Mus musculus Tspan3 – Tetraspanin-3

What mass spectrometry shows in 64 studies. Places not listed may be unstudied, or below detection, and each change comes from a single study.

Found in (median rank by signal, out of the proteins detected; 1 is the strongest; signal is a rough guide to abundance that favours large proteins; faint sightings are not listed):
pancreatic cancer cells; no. 560 of 7100 (1 study)
GT1-7 cells; no. 470 of 3700 (1 study)
nucleus pulposus; no. 530 of 4300 (1 study)
primary neurons; no. 1100 of 9200 (1 study)
late 1-cell embryo; no. 920 of 5200 (2 studies, 860 to 990)
late 2-cell embryo; no. 1300 of 5200 (2 studies, 1100 to 1400)
MII oocytes; no. 1300 of 5200 (2 studies, 980 to 1600)
lymph node fibroblastic reticular cells; no. 1000 of 2800 (1 study)
cultured hippocampal neurons; no. 1300 of 4400 (1 study)
cortical cultures; no. 1300 of 4200 (1 study)
MEF cells; no. 1500 of 5100 (1 study)
cardiomyocytes; no. 1700 of 5500 (1 study)
T cells; no. 2000 of 7400 (1 study)
Neuro-2a cells; no. 2100 of 7200 (2 studies, 490 to 3700)
cortical cultures (Mus musculus with Human alphaherpesvirus 1); no. 1600 of 4100 (1 study)
C2C12 cells; no. 2000 of 6100 (2 studies, 1900 to 2100)
hepatoma cells; no. 2500 of 8600 (1 study)
Hepa 1-6 cells; no. 2400 of 7800 (1 study)
primary myoblasts; no. 1900 of 4100 (1 study)
MH22a cells; no. 2300 of 6300 (1 study)
small intestine epithelium; no. 2100 of 4200 (2 studies, 1700 to 2400)
NIH-3T3 cells; no. 2200 of 4900 (3 studies, 1600 to 2300)
astrocytes; no. 2800 of 6800 (2 studies, 2200 to 3300)
fibroblasts; no. 3100 of 7900 (1 study)
thoracic aorta; no. 3100 of 7900 (1 study)
spinal cord neural stem cells; no. 2600 of 5400 (1 study)
NSC-34 cells; no. 2800 of 6300 (1 study)
colon epithelial cells; no. 2500 of 4700 (1 study)
embryonic fibroblasts; no. 3100 of 6900 (9 studies, middle half 2500 to 3600)
muscle stem cells; no. 3100 of 6900 (1 study)
cardiac outflow tract; no. 3000 of 6200 (1 study)
hematopoietic progenitor cells; no. 3200 of 6600 (1 study)
subcutaneous adipose tissue; no. 3700 of 8700 (1 study)
brown adipose tissue; no. 3500 of 7900 (1 study)
spinal cord stem cell cultures; no. 2900 of 4900 (1 study)
hippocampal neurons; no. 4000 of 8000 (1 study)
visceral adipose tissue; no. 4200 of 8700 (1 study)
hypothalamus; no. 4100 of 7100 (2 studies, 3300 to 4900)
cortical astrocytes; no. 4000 of 6500 (1 study)
kidney; no. 5600 of 9400 (2 studies, 4500 to 6800)
striatum; no. 5300 of 7800 (1 study)

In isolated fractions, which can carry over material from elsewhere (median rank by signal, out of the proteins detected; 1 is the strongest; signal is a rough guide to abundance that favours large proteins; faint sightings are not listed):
embryonic fibroblasts, cell surface; no. 140 of 570 (1 study)
GT1-7 cells, light organelle pellet; no. 390 of 3500 (1 study)
mesothelial cells, membranes; no. 630 of 6000 (1 study)
brain endothelial cells, extracellular vesicles; no. 590 of 4900 (1 study)
B16-F1R2 cells, extracellular vesicles; no. 340 of 1500 (1 study)
hepatic stellate cells, membranes; no. 560 of 3900 (1 study)
B16-F10 cells, extracellular vesicles; no. 350 of 1300 (1 study)
brown adipocytes, mitochondria; no. 800 of 3200 (1 study)

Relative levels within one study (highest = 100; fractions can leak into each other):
4-cell embryo 100, morula 99, late 2-cell embryo 87, late 1-cell embryo 79, down to blastocyst 24
brain 100, kidney 48, liver 24
fractions of 4T1 cells: small extracellular vesicles 100, motile vesicles 84, blebbisomes 36, 2800 g pellet 23, down to large extracellular vesicles 12

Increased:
anti-IgM + anti-CD40 (40 h) vs naive [B cells purified from lymph nodes of adult C57BL/6 mice]: quantified only in IgM + CD40 (n=3)
Compound 27 Elovl1 inhibitor (5 days) vs vehicle [cytoplasmic fraction of bone marrow cells from INR leukemic mice co-cultured with bone marrow endothelial cells]: 1.9-fold (n=3)
Compound 27 Elovl1 inhibitor (7 days) vs vehicle [membrane fraction of bone marrow cells from INR leukemic mice co-cultured with bone marrow endothelial cells]: 2.4-fold (n=3)
CD3/CD28 activation for 24 h vs non-stimulated, empty vector [primary CD4+ T cells from mice transduced with an empty vector]: 2.3-fold (n=4)
CD3/CD28 activation for 48 h vs non-stimulated, empty vector [primary CD4+ T cells from mice transduced with an empty vector]: 2.8-fold (n=4)
CYLD-deficient vs wild-type, day 3 of reprogramming [mouse embryonic fibroblasts and early iPSC colonies during reprogramming with Yamanaka factors]: 2.1-fold (n=3)
CYLD-deficient vs wild-type, day 4 of reprogramming [mouse embryonic fibroblasts and early iPSC colonies during reprogramming with Yamanaka factors]: 2.3-fold (n=3)
ERK inhibitor (24 h) vs DMSO [primary myoblasts isolated from mouse gastrocnemius muscle and expanded in culture]: 2.1-fold (n=3)

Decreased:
8-cell embryo vs 4-cell embryo [mouse oocytes and preimplantation embryos]: 1.5-fold (n=3)
LPS plus dexamethasone vs LPS alone (24 h) [bone marrow-derived macrophages differentiated in vitro with M-CSF from C57BL/6J mice]: 2.6-fold (n=4)
4 weeks vs 1 week of age [brain of C57BL/6J mice]: 1.5-fold (n=9)
day 3 vs day 0 of reprogramming, CYLD-deficient [mouse embryonic fibroblasts and early iPSC colonies during reprogramming with Yamanaka factors]: 2-fold (n=3)
tirapazamine-resistant subline (kept in 5 µM tirapazamine) vs parental line [mouse MH22a hepatoma cells]: 1.4-fold (n=3)
postnatal day 5 vs day 2 [oocytes isolated from mouse ovaries]: 2.4-fold (n=6)

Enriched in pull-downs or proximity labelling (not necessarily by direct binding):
LysoTag lysosome IP vs mock IP, wild-type VPS35 [anti-HA pull-downs from immortalized mouse embryonic fibroblasts]: 13-fold (n=6)
LysoTag lysosome IP vs mock IP, VPS35 D620N [anti-HA pull-downs from immortalized mouse embryonic fibroblasts]: 26-fold (n=6)
LysoTag lysosome IP vs mock IP [anti-HA pull-downs from homozygous VPS35 D620N knock-in mouse embryonic fibroblasts]: 13-fold (n=6)
TMEM192-3xHA anti-HA LysoIP vs untagged background, cells without human APOE [anti-HA lysosome immunoprecipitates from mouse Neuro-2a neuroblastoma cells]: 34-fold (n=3)
TMEM192-3xHA anti-HA LysoIP vs untagged background, cells expressing human APOE3 [anti-HA lysosome immunoprecipitates from mouse Neuro-2a neuroblastoma cells]: 51-fold (n=3)
TMEM192-3xHA anti-HA LysoIP vs untagged background, cells expressing human APOE4 [anti-HA lysosome immunoprecipitates from mouse Neuro-2a neuroblastoma cells]: 50-fold (n=3)

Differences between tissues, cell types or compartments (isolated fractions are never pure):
big EVs vs small EVs [Mus musculus 4T1 cells]: quantified only in small EVs (n=3)
MoVes vs large EVs [extracellular vesicles from mouse 4T1 breast cancer cells]: 6-fold higher (n=3)
kidney vs brain [Mus musculus]: 2.1-fold lower (n=2)
liver vs brain [Mus musculus]: 4.2-fold lower (n=2)